## Cytochrome c domain-containing protein (PA4371) in Pseudomonas aeruginosa

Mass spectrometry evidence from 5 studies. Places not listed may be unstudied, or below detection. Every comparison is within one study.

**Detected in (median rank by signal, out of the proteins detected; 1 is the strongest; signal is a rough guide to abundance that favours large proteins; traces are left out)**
- cultured cells (Pseudomonas aeruginosa with Pseudomonas phage phiKZ) | #2000 of 3300 (1 study)
- cultured cells | #2200 of 3800 (3 studies, 1900 to 2500)

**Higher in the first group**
- carbenicillin (4 h) vs untreated 4 h control [Pseudomonas aeruginosa clinical isolate LESB58 grown in cation-adjusted Mueller-Hinton broth]: 2.6x (n=4)
- oxaborole-resistant mutant 5 vs wild type [Pseudomonas aeruginosa cultured in LB medium to early stationary phase]: quantified only in Mutant 5 (n=4)
- oxaborole-resistant mutant 7 vs wild type [Pseudomonas aeruginosa cultured in LB medium to early stationary phase]: quantified only in Mutant 7 (n=4)
- oxaborole-resistant mutant 11 vs wild type [Pseudomonas aeruginosa cultured in LB medium to early stationary phase]: quantified only in Mutant 11 (n=4)